== Slc3a1 (Amino acid transporter heavy chain SLC3A1), Mus musculus ==

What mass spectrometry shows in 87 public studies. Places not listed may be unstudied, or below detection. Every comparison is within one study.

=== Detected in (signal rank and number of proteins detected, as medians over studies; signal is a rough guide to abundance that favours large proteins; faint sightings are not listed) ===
- feces (microbial community with Mus musculus)  #64 of 500 (4 studies, 33 to 150)
- kidney  #470 of 4600 (29 studies, middle half 270 to 700)
- urine  #200 of 600 (6 studies, 88 to 240)
- feces (Mus musculus with microbial community)  #110 of 170 (1 study)
- kidney tubules  #740 of 6100 (2 studies, 720 to 750)
- ileum  #850 of 6100 (1 study)
- small intestine epithelium  #780 of 4200 (2 studies, 580 to 970)
- small intestine  #870 of 5200 (3 studies, 490 to 1600)
- feces  #410 of 990 (1 study)
- intestinal villus  #480 of 1000 (1 study)
- jejunum  #1200 of 4500 (4 studies, 390 to 2200)
- glomerulus  #1100 of 4200 (3 studies, 1100 to 2800)
- kidney cortex  #740 of 1700 (2 studies, 430 to 1000)
- cecal contents (microbial community with Mus musculus)  #930 of 1800 (1 study)
- intestine  #1700 of 6000 (4 studies, 400 to 2700)
- kidney (Mus musculus with Mouse kidney parvovirus)  #1000 of 2100 (1 study)
- glomeruli  #2200 of 9700 (1 study)
- intestinal epithelial cells  #2000 of 7300 (1 study)
- kidney glomerulus  #3200 of 8800 (1 study)
- colon epithelial cells  #4200 of 7300 (2 studies, 3600 to 4900)
- liver  #4700 of 7400 (7 studies, 3800 to 5800)
- hepatocytes  #5300 of 7700 (2 studies)

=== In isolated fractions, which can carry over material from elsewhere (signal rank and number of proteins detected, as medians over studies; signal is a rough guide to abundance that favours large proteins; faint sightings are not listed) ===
- kidney, integral membranes  #23 of 1700 (1 study)
- intestine, integral membranes  #110 of 1900 (1 study)
- kidney, extracted fraction  #180 of 2300 (1 study)
- kidney, nuclear extract  #1500 of 7200 (1 study)

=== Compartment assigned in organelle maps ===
- mitochondrion (UniProt gives cell membrane and apical cell membrane)  liver

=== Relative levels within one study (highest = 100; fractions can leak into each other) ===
- kidney 100, liver 6, brain 5
- kidney 100
- kidney 100, liver 11, brain 10
- kidney 100, small intestine 24, liver 5

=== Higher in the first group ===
- EpCAM+ colonic epithelial cells sorted from distal colon of C57BL/6 mice | wild-type C. rodentium-attached cells (6 dpi) vs uninfected | 4.9× (n=3)
- EpCAM+ colonic epithelial cells sorted from distal colon of C57BL/6 mice | CRM12 C. rodentium-attached cells (6 dpi) vs uninfected | 4.5× (n=3)
- EpCAM+ colonic epithelial cells sorted from distal colon of C57BL/6 mice | C. rodentium-attached vs non-attached cells, wild-type infection at 6 dpi | 2× (n=3)
- EpCAM+ colonic epithelial cells sorted from distal colon of C57BL/6 mice | C. rodentium-attached vs non-attached cells, CRM12 infection at 6 dpi | 2.4× (n=3)
- intestinal epithelial cells isolated from the colon of mice | wild-type Citrobacter rodentium infection vs uninfected | 1.4× (n=2)
- mini-gut organoids grown from mouse Lgr5+ intestinal stem cells in Matrigel | differentiated enterocyte-like state (Wnt inhibition with IWP-2) vs crypt-like state (Wnt stimulation with CHIR99021) | 280× (n=3)
- mini-gut organoids grown in Matrigel from mouse Lgr5+ intestinal stem cells | differentiated (Wnt inhibition, IWP-2) vs crypt-like (Wnt stimulation, CHIR99021) | 310× (n=3)
- small intestinal organoids from VillinCreER T2 Cdk8 flox/flox Cdk19 knockout mice | 4-OHT-induced Cdk8 deletion (Cdk8/19 knockout) vs ethanol vehicle | 1.6× (n=3)
- kidney of C57BL/6J mice | 4 weeks vs 1 week of age | 2.8× (n=10)
- liver of BALB/c nude mice | SEKI melanoma xenograft cachexia vs tumour-free controls, females | 1.6× (n=2)
- liver of BALB/c nude mice | SEKI melanoma xenograft cachexia vs tumour-free controls, males | 1.5× (n=2)
- livers of adult female mice after 24 h fasting | hepatocyte Tsc1 knockout with RagA GTP vs wild type | 2.1× (n=4)
- cytoplasmic fraction of livers from 3-month-old C57BL/6 mice | p62 T352A knock-in vs p62 wild type, both with hepatocyte Atg7 knockout | 8.2×
- cytoplasmic fraction of livers from 3-month-old C57BL/6 mice | hepatocyte Atg7 knockout with p62 T352A vs control | 8.4×
- liver of adult male CD2F1 mice | C26 tumour-bearing cachexia vs PBS control, both vehicle-treated | 3× (n=4)
- small intestinal crypts of young mice | dietary restriction vs ad libitum feeding | 1.8× (n=4)

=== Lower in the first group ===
- kidney lysosomal fractions of mice | AEP knockout vs wild type | 2× (n=3)
- kidney of adult mice | unilateral ureteral obstruction vs sham operation | 34× (n=5)
- kidney of adult male C57BL/6 mice | sepsis-associated acute kidney injury vs sepsis without kidney injury, both 24 h after LPS | 2.3× (n=6)
- kidney of male mice | ischemia-reperfusion injury vs sham, both on methionine-deprived diet | 1.7× (n=3)
- liver of mice | CDAHFD vs regular chow | 1.7× (n=6)
- liver of mice | Coasy ASO vs control ASO, both on CDAHFD | 1.8× (n=6)

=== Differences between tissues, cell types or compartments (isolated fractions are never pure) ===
- laser-capture microdissected regions of mouse small intestine | crypt region (Paneth cell-enriched) vs villi | 6.4× lower (n=3)
- Mus musculus | villi vs crypts, both pair-fed | 5.1× higher (n=7)
- Mus musculus | kidney vs brain | 21× higher (n=2)
- Mus musculus | kidney vs brain | 10× higher (n=2)
- Mus musculus nuclear extract | kidney vs liver, ZT7 | 18× higher (n=3)
- Mus musculus nuclear extract | kidney vs liver, ZT10 | 31× higher (n=3)
- Mus musculus | lung vs kidney | quantified only in kidney (n=3)
- Mus musculus | epithelial cell-enriched fraction vs whole jejunum tissue | 2.4× higher (n=9)